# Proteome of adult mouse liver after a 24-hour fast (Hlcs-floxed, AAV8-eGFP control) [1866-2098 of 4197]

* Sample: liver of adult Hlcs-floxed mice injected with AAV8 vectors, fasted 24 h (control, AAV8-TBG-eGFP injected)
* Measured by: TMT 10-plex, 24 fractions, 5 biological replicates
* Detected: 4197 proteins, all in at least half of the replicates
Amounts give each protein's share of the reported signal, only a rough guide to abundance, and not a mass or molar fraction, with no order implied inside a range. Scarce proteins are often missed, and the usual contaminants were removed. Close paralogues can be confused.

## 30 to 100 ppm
* Abca6 ATP-binding cassette sub-family A member 6 [Q8K441]
* Abcc6 ATP-binding cassette sub-family C member 6 [Q9R1S7]
* Abcf2 ATP-binding cassette sub-family F member 2 [Q99LE6]
* Acat3 acetyl-Coenzyme A acetyltransferase 3 [NP_694791.2]
* Acbd3 Golgi resident protein GCP60 [Q8BMP6]
* Acot7 Cytosolic acyl coenzyme A thioester hydrolase [Q91V12]
* Acp2 Lysosomal acid phosphatase [P24638]
* Actl6a Actin-like protein 6A [Q9Z2N8]
* Adprs ADP-ribosylhydrolase ARH3 [Q8CG72]
* Afmid Kynurenine formamidase [Q8K4H1]
* Agpat3 1-acyl-sn-glycerol-3-phosphate acyltransferase gamma [Q9D517]
* Agt angiotensinogen isoform X1 [XP_030099108.1]
* Aip AH receptor-interacting protein [O08915]
* Akr1b8 Aldose reductase-related protein 2 [P45377]
* Amdhd2 N-acetylglucosamine-6-phosphate deacetylase isoform X1 [XP_036016505.1]
* Ap3d1 AP-3 complex subunit delta-1 [O54774]
* Arpc1a Actin-related protein 2/3 complex subunit 1A [Q9R0Q6]
* Arpc3 Actin-related protein 2/3 complex subunit 3 [Q9JM76]
* Arpc5l Actin-related protein 2/3 complex subunit 5-like protein [Q9D898]
* Aspg 60 kDa lysophospholipase [A0JNU3]
* Ate1 arginyl-tRNA--protein transferase 1 isoform X1 [XP_006507327.1]
* Atp5mf ATP synthase F(0) complex subunit f, mitochondrial [P56135]
* Atp6v1b2 V-type proton ATPase subunit B, brain isoform [P62814]
* Btd Biotinidase [Q8CIF4]
* Capg macrophage-capping protein [NP_031625.2]
* Ccdc51 Mitochondrial potassium channel [Q3URS9]
* Ccz1 Vacuolar fusion protein CCZ1 homolog [Q8C1Y8]
* Cd302 CD302 antigen [Q9DCG2]
* Cd38 ADP-ribosyl cyclase/cyclic ADP-ribose hydrolase 1 [P56528]
* Cd44 CD44 antigen [P15379]
* Chid1 Chitinase domain-containing protein 1 [Q922Q9]
* Chkb Choline/ethanolamine kinase [O55229]
* Coa3 Cytochrome c oxidase assembly factor 3 homolog, mitochondrial [Q9D2R6]
* Colgalt1 Procollagen galactosyltransferase 1 [Q8K297]
* Comtd1 Catechol O-methyltransferase domain-containing protein 1 [Q8BIG7]
* Coq8a Atypical kinase COQ8A, mitochondrial [Q60936]
* Coro1b Coronin-1B [Q9WUM3]
* Cox17 Cytochrome c oxidase copper chaperone [P56394]
* Crkl Crk-like protein [P47941]
* Cryzl2 Quinone oxidoreductase-like protein 2 [Q3UNZ8]
* Ctnnd1 Catenin delta-1 [P30999]
* Ctsc Dipeptidyl peptidase 1 [P97821]
* Cul1 Cullin-1 [Q9WTX6]
* Cygb Cytoglobin [Q9CX80]
* Cyp2c50 Cytochrome P450 2C50 [Q91X77]
* Dad1 Dolichyl-diphosphooligosaccharide--protein glycosyltransferase subunit DAD1 [P61804]
* Ddrgk1 DDRGK domain-containing protein 1 [Q80WW9]
* Ddx6 Probable ATP-dependent RNA helicase DDX6 [P54823]
* Dhx29 ATP-dependent RNA helicase DHX29 [Q6PGC1]
* Dis3l2 DIS3-like exonuclease 2 [Q8CI75]
* Dnajc5 DnaJ homolog subfamily C member 5 [P60904]
* Dph5 Diphthine methyl ester synthase [Q9CWQ0]
* Dtx3l E3 ubiquitin-protein ligase DTX3L [Q3UIR3]
* Dut Deoxyuridine 5'-triphosphate nucleotidohydrolase [Q9CQ43]
* Efl1 Elongation factor-like GTPase 1 [Q8C0D5]
* Eml2 Echinoderm microtubule-associated protein-like 2 [Q7TNG5]
* Eny2 Transcription and mRNA export factor ENY2 [Q9JIX0]
* F5 Coagulation factor V [O88783]
* Fam114a1 Protein Noxp20 [Q9D281]
* Fam3c Protein FAM3C [Q91VU0]
* Fbxo6 F-box only protein 6 [Q9QZN4]
* Fcho2 F-BAR domain only protein 2 [Q3UQN2]
* Fkbp15 FK506-binding protein 15 [Q6P9Q6]
* Fmo2 Dimethylaniline monooxygenase [N-oxide-forming] 2 [Q8K2I3]
* Fth1 Ferritin heavy chain [P09528]
* Ftl1 ferritin light chain 1 [NP_034370.2]
* Gatd1 Glutamine amidotransferase-like class 1 domain-containing protein 1 [Q8BFQ8]
* Gcc2 GRIP and coiled-coil domain-containing protein 2 [Q8CHG3]
* Gigyf2 GRB10-interacting GYF protein 2 [Q6Y7W8]
* Gmds GDP-mannose 4,6 dehydratase [Q8K0C9]
* Gmpr2 GMP reductase 2 [Q99L27]
* Gna11 Guanine nucleotide-binding protein subunit alpha-11 [P21278]
* Gnai2 Guanine nucleotide-binding protein G(i) subunit alpha-2 [P08752]
* Gng12 Guanine nucleotide-binding protein G(I)/G(S)/G(O) subunit gamma-12 [Q9DAS9]
* Gopc Golgi-associated PDZ and coiled-coil motif-containing protein [Q8BH60]
* Gpld1 phosphatidylinositol-glycan-specific phospholipase D precursor [NP_032182.2]
* Gstm5 Glutathione S-transferase Mu 5 [P48774]
* Guk1 Guanylate kinase [Q64520]
* H4c1 Histone H4 [P62806]
* Hacd3 Very-long-chain (3R)-3-hydroxyacyl-CoA dehydratase 3 [Q8K2C9]
* Hnrnph2 Heterogeneous nuclear ribonucleoprotein H2 [P70333]
* Hs1bp3 HCLS1-binding protein 3 [Q3TC93]
* Ilf2 Interleukin enhancer-binding factor 2 [Q9CXY6]
* Ilk Scaffold protein ILK [O55222]
* Kdelr2 ER lumen protein-retaining receptor 2 [Q9CQM2]
* Kng2 kininogen 2 isoform 2 precursor [NP_001095879.1]
* Larp4b La-related protein 4B [Q6A0A2]
* Lhpp Phospholysine phosphohistidine inorganic pyrophosphate phosphatase [Q9D7I5]
* Lnpk Endoplasmic reticulum junction formation protein lunapark [Q7TQ95]
* Lpcat3 Lysophospholipid acyltransferase 5 [Q91V01]
* Lss Lanosterol synthase [Q8BLN5]
* Maip1 m-AAA protease-interacting protein 1, mitochondrial [Q8BHE8]
* Map2k2 Dual specificity mitogen-activated protein kinase kinase 2 [Q63932]
* Mindy1 Ubiquitin carboxyl-terminal hydrolase MINDY-1 [Q76LS9]
* Mpi Mannose-6-phosphate isomerase [Q924M7]
* Mrpl10 Large ribosomal subunit protein uL10m [Q3TBW2]
* Mrpl38 Large ribosomal subunit protein mL38 [Q8K2M0]
* Mrpl41 Large ribosomal subunit protein mL41 [Q9CQN7]
* Mrpl54 Large ribosomal subunit protein mL54 [Q9CPW3]
* Mrps23 Small ribosomal subunit protein mS23 [Q8VE22]
* Mrps6 Small ribosomal subunit protein bS6m [P58064]
* Mrps7 Small ribosomal subunit protein uS7m [Q80X85]
* Mrps9 Small ribosomal subunit protein uS9m [Q9D7N3]
* Mtus1 microtubule-associated tumor suppressor 1 homolog isoform X2 [XP_036009594.1]
* Mtx2 Metaxin-2 [O88441]
* Mvk Mevalonate kinase [Q9R008]
* Mybbp1a Myb-binding protein 1A [Q7TPV4]
* Mycbp c-Myc-binding protein [Q9EQS3]
* Naa50 N-alpha-acetyltransferase 50 [Q6PGB6]
* Nap1l1 Nucleosome assembly protein 1-like 1 [P28656]
* Nap1l4 nucleosome assembly protein 1-like 4 isoform X1 [XP_036008652.1]
* Nat8f1 probable N-acetyltransferase CML1 isoform X1 [XP_006506533.1]
* Ndufa12 NADH dehydrogenase [ubiquinone] 1 alpha subcomplex subunit 12 [Q7TMF3]
* Ndufab1 Acyl carrier protein, mitochondrial [Q9CR21]
* Ndufb3 NADH dehydrogenase [ubiquinone] 1 beta subcomplex subunit 3 [Q9CQZ6]
* Ndufb4 NADH dehydrogenase [ubiquinone] 1 beta subcomplex subunit 4 [Q9CQC7]
* Ndufb9 NADH dehydrogenase [ubiquinone] 1 beta subcomplex subunit 9 [Q9CQJ8]
* Ndufc2 NADH dehydrogenase [ubiquinone] 1 subunit C2 [Q9CQ54]
* Ndufs5 NADH dehydrogenase [ubiquinone] iron-sulfur protein 5 [Q99LY9]
* Nemf Ribosome quality control complex subunit NEMF [Q8CCP0]
* Nhlrc2 NHL repeat-containing protein 2 [Q8BZW8]
* Nipsnap2 protein NipSnap homolog 2 [NP_032121.3]
* NP_001342625.1 proteasome adapter and scaffold protein ECM29 isoform 1
* NP_001345551.1 ran GTPase-activating protein 1 isoform 2
* NP_001347213.1 dipeptidyl peptidase 9 isoform 1
* NP_001351341.1 phosphorylase b kinase regulatory subunit beta isoform 3
* Nt5c2 Cytosolic purine 5'-nucleotidase [Q3V1L4]
* Nudcd1 NudC domain-containing protein 1 [Q6PIP5]
* Nudt2 Bis(5'-nucleosyl)-tetraphosphatase [asymmetrical] [P56380]
* Ostf1 Osteoclast-stimulating factor 1 [Q62422]
* Oxnad1 Oxidoreductase NAD-binding domain-containing protein 1 [Q8VE38]
* Pak2 Serine/threonine-protein kinase PAK 2 [Q8CIN4]
* Parp9 Protein mono-ADP-ribosyltransferase PARP9 [Q8CAS9]
* Parva Alpha-parvin [Q9EPC1]
* Pgam5 Serine/threonine-protein phosphatase PGAM5, mitochondrial [Q8BX10]
* Phax Phosphorylated adapter RNA export protein [Q9JJT9]
* Phf5a PHD finger-like domain-containing protein 5A [P83870]
* Pin4 Peptidyl-prolyl cis-trans isomerase NIMA-interacting 4 [Q9CWW6]
* Pla2g15 Lysosomal phospholipase A and acyltransferase [Q8VEB4]
* Plbd1 Phospholipase B-like 1 [Q8VCI0]
* Pnpla8 Calcium-independent phospholipase A2-gamma [Q8K1N1]
* Pon2 Serum paraoxonase/arylesterase 2 [Q62086]
* Ppme1 Protein phosphatase methylesterase 1 [Q8BVQ5]
* Ppp1r12a Protein phosphatase 1 regulatory subunit 12A [Q9DBR7]
* Prelp Prolargin [Q9JK53]
* Prkag1 5'-AMP-activated protein kinase subunit gamma-1 [O54950]
* Prps1l3 ribose-phosphate pyrophosphokinase [NP_001032835.2]
* Pxmp2 Peroxisomal membrane protein 2 [P42925]
* Q80WR5 UPF0688 protein C1orf174 homolog
* Rabl3 Rab-like protein 3 [Q9D4V7]
* Rad23b UV excision repair protein RAD23 homolog B [P54728]
* Rapgef4 Rap guanine nucleotide exchange factor 4 [Q9EQZ6]
* Rbbp7 Histone-binding protein RBBP7 [Q60973]
* Rnase4 ribonuclease 4 precursor [NP_067447.2]
* Rnmt mRNA cap guanine-N(7) methyltransferase [Q9D0L8]
* Rock1 Rho-associated protein kinase 1 [P70335]
* Rras Ras-related protein R-Ras [P10833]
* Rtf1 RNA polymerase-associated protein RTF1 homolog [A2AQ19]
* Rtf2 Replication termination factor 2 [Q99K95]
* Rtn4ip1 NAD(P)H oxidoreductase RTN4IP1, mitochondrial [Q924D0]
* S100a11 Protein S100-A11 [P50543]
* Selenoo Protein adenylyltransferase SelO, mitochondrial [Q9DBC0]
* Sf3a3 Splicing factor 3A subunit 3 [Q9D554]
* Sf3b1 splicing factor 3B subunit 1 [NP_112456.2]
* Sh3gl1 Endophilin-A2 [Q62419]
* Siae Sialate O-acetylesterase [P70665]
* Sirt2 NAD-dependent protein deacetylase sirtuin-2 [Q8VDQ8]
* Slc2a9 Solute carrier family 2, facilitated glucose transporter member 9 [Q3T9X0]
* Slc38a4 Sodium-coupled neutral amino acid transporter 4 [Q8R1S9]
* Snap29 Synaptosomal-associated protein 29 [Q9ERB0]
* Snrpg Small nuclear ribonucleoprotein G [P62309]
* Spg7 Mitochondrial inner membrane m-AAA protease component paraplegin [Q3ULF4]
* Spta1 Spectrin alpha chain, erythrocytic 1 [P08032]
* Srprb Signal recognition particle receptor subunit beta [P47758]
* Srrm2 Serine/arginine repetitive matrix protein 2 [Q8BTI8]
* Stau1 double-stranded RNA-binding protein Staufen homolog 1 isoform 1 [NP_001103376.1]
* Stt3a Dolichyl-diphosphooligosaccharide--protein glycosyltransferase subunit STT3A [P46978]
* Sult1c2 Sulfotransferase 1C2 [Q9D939]
* Tango2 Transport and Golgi organization 2 homolog [P54797]
* Tbcel Tubulin-specific chaperone cofactor E-like protein [Q8C5W3]
* Tbl2 Transducin beta-like protein 2 [Q9R099]
* Tcea1 Transcription elongation factor A protein 1 [P10711]
* Tmed5 Transmembrane emp24 domain-containing protein 5 [Q9CXE7]
* Tnpo1 Transportin-1 [Q8BFY9]
* Tomm20 Mitochondrial import receptor subunit TOM20 homolog [Q9DCC8]
* Tpm1 tropomyosin alpha-1 chain isoform Tpm1.9cy [NP_001157725.1]
* TPM3 tropomyosin alpha-3 chain isoform Tpm3.2cy [NP_001240669.1]
* Tra2b Transformer-2 protein homolog beta [P62996]
* Trnt1 CCA tRNA nucleotidyltransferase 1, mitochondrial [Q8K1J6]
* Txndc12 Thioredoxin domain-containing protein 12 [Q9CQU0]
* Uap1 UDP-N-acetylhexosamine pyrophosphorylase [Q91YN5]
* Uba5 Ubiquitin-like modifier-activating enzyme 5 [Q8VE47]
* Ube2k Ubiquitin-conjugating enzyme E2 K [P61087]
* Ube2v1 ubiquitin-conjugating enzyme E2 variant 1 isoform 1 [NP_001298060.1]
* Ublcp1 Ubiquitin-like domain-containing CTD phosphatase 1 [Q8BGR9]
* Ufc1 Ubiquitin-fold modifier-conjugating enzyme 1 [Q9CR09]
* Ufm1 Ubiquitin-fold modifier 1 [P61961]
* Umps Uridine 5'-monophosphate synthase [P13439]
* Vat1 Synaptic vesicle membrane protein VAT-1 homolog [Q62465]
* Vps25 Vacuolar protein-sorting-associated protein 25 [Q9CQ80]
* Vps4b Vacuolar protein sorting-associated protein 4B [P46467]
* Wipi2 WD repeat domain phosphoinositide-interacting protein 2 [Q80W47]
* XP_006496230.1 probable hydrolase PNKD isoform X1
* XP_006497688.1 28S ribosomal protein S2, mitochondrial isoform X1
* XP_006501393.1 glutamyl-tRNA(Gln) amidotransferase subunit B, mitochondrial isoform X2
* XP_006505879.1 lactosylceramide alpha-2,3-sialyltransferase isoform X1
* XP_006507261.1 beta-arrestin-1 isoform X1
* XP_006508128.1 transforming acidic coiled-coil-containing protein 2 isoform X1
* XP_006511759.1 ubiquitin carboxyl-terminal hydrolase 4 isoform X1
* XP_006512447.1 CLIP-associating protein 2 isoform X1
* XP_006517461.1 pterin-4-alpha-carbinolamine dehydratase 2 isoform X1
* XP_006524558.1 regulator of microtubule dynamics protein 2 isoform X1
* XP_006525007.1 ran-binding protein 3 isoform X1
* XP_006526383.1 protocadherin-1 isoform X1
* XP_006526967.1 tight junction protein ZO-2 isoform X1
* XP_006533949.1 mitochondrial Rho GTPase 1 isoform X1
* XP_006534076.1 protein FAM114A2 isoform X3
* XP_017169944.1 chromodomain-helicase-DNA-binding protein 3 isoform X1
* XP_017170202.1 39S ribosomal protein L45, mitochondrial isoform X1
* XP_017177323.1 bolA-like protein 3 isoform X2
* XP_030104328.1 CYFIP-related Rac1 interactor B isoform X1
* XP_030104844.1 leukocyte surface antigen CD47 isoform X3
* XP_030106846.1 serine/threonine-protein phosphatase 6 regulatory subunit 3 isoform X1
* XP_030109089.1 basement membrane-specific heparan sulfate proteoglycan core protein isoform X1
* XP_036008337.1 eukaryotic initiation factor 4A-III-like
* XP_036012045.1 ubiquitin-conjugating enzyme E2 L3-like
* XP_036012684.1 unconventional myosin-XVIIIa isoform X1
* XP_036016658.1 protein transport protein Sec16A isoform X1
* XP_036018286.1 ADP-sugar pyrophosphatase isoform X1
* XP_036018953.1 torsin-1A-interacting protein 1 isoform X1
* XP_036021735.1 glutamine--fructose-6-phosphate aminotransferase [isomerizing] 1 isoform X1
* Yy1 Transcriptional repressor protein YY1 [Q00899]
* Zbtb8os Protein archease [Q505B7]